# Metabolites in mouse extensor digitorum longus muscle under a control diet (HILIC negative mode) [1-142 of 285]

Extensor digitorum longus, a fast-twitch glycolytic hindlimb muscle, was taken from 14-week-old male mice on a standard purified diet. The mice were tamoxifen-treated Cre-negative littermates. Tissue was cryomilled and extracted in methanol, acetonitrile and water, then analysed by HILIC LC-MS in negative ion mode, which favours acids, phosphates and free fatty acids.

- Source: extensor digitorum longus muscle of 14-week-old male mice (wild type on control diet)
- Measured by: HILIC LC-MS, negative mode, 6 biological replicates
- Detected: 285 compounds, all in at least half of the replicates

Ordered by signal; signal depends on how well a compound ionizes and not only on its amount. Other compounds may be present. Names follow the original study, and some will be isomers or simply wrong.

- Taurine
- Lactic acid or Hydroxypropionic acid
- FA 16:0
- FA 18:1
- Anserine
- Hexose phosphate
- Malic acid
- Creatine
- Alanine
- Pyruvic acid
- Carnosine
- Phosphocreatine
- FA 16:1
- FA 18:2
- ATP
- Succinic acid
- Glycerol 3-phosphate
- Glutamine
- Myristic acid
- FA 20:4
- Pyrophosphate
- Citric acid
- Glutamic acid
- Fumaric acid
- Galactose or Glucose
- myo-Inositol
- ADP
- IMP
- FA 18:3
- FA 22:6
- Glycine
- FA 15:0
- 2-Hydroxyvaleric acid
- AMP
- NAD+
- FA 20:1
- Pantothenic acid
- FA 14:1
- N-Acetylaspartic acid
- 3-Hydroxybutyric acid
- Aspartic acid
- Valine
- Allantoin
- Leucine
- Fructose 1,6-bisphosphate
- FA 20:3
- Pyroglutamic acid
- Serine
- Proline
- Phenylalanine
- FA 22:5
- Threonine
- FA 17:1
- FA 22:4
- Ketoleucine
- Erythrose 4-phosphate
- 3-Hydroxy-3-methylglutaric acid
- 2-Phosphoglyceric acid
- FA 20:2
- Indoxyl sulfate
- Uridine
- Citrulline
- 3-Methylglutaconic acid
- Glucosamine 6-phosphate
- Malonic acid
- 2-Oxoisovaleric acid
- Isoleucine
- Taurocyamine
- Arginine
- Glycolic acid
- Inosine
- UTP
- Lysine
- Aconitic acid
- Tryptophan
- Citramalic acid
- N-Acetylaspartylglutamic acid
- Adenosine
- Methylhistidine
- Glyceraldehyde 3-phosphate or Dihydroxyacetone phosphate
- Adenine
- FA 15:2
- N-Acetylserine
- 2-Hydroxycaproic acid
- Tyrosine
- FA 16:2
- Phosphoethanolamine
- Citraconic acid
- FA 19:1
- Glutathione
- 2-Oxoglutaric acid
- 3-Dehydroshikimic acid
- FA 14:2
- 4-Hydroxyproline
- ADP-ribose
- Threonic acid
- Nicotinamide
- Glutaric acid or Methylsuccinic acid
- UDP-N-acetylglucosamine
- Fucose 1-phosphate
- Cholesterol sulfate
- Purine
- FA 15:1
- Histidine
- N-Stearoyl taurine
- Ornithine
- Ribose 5-phosphate
- Glutathione disulfide
- 3-Hydroxybenzoic acid
- Methionine
- Cinnamic acid
- N-Palmitoyl taurine
- Hypoxanthine
- Deoxyuridine
- Acetylglycine
- Lipoic acid
- UDP-glucose
- Hypotaurine
- N-Oleoyl taurine
- Phenylbutyric acid
- Indole-3-butyric acid
- 2-Hydroxyadipic acid
- Asparagine
- UMP
- Homocysteic acid
- UDP
- Cholic acid
- Thymidine
- NADH
- GABA
- CDP-ethanolamine
- Ribose
- Acetylphosphate
- Xanthine
- Fucitol
- 2,3-Bisphosphoglyceric acid
- Hydroxypyruvic acid
- N-Linoleoyl taurine
- Galactonic acid
- GMP
- Uracil
- Aminoadipic acid

Taurine, lactate and free palmitic and oleic acids are the strongest signals, alongside anserine, hexose phosphates, malate and pyruvate. This fits a glycolytic muscle. Free fatty acid signals can include some background from solvents and plastics.